COF2, Cofilin-2, Salmo salar

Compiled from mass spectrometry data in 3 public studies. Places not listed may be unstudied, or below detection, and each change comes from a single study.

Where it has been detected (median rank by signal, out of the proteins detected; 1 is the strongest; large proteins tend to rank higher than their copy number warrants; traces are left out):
telencephalon | #24 of 9700 (1 study)
cerebellum | #32 of 9300 (1 study)
pituitary gland | #38 of 9400 (1 study)
medulla oblongata | #40 of 9100 (1 study)
optic tectum | #44 of 9400 (1 study)
skin mucus | #46 of 860 (1 study)
blood serum | #290 of 440 (1 study)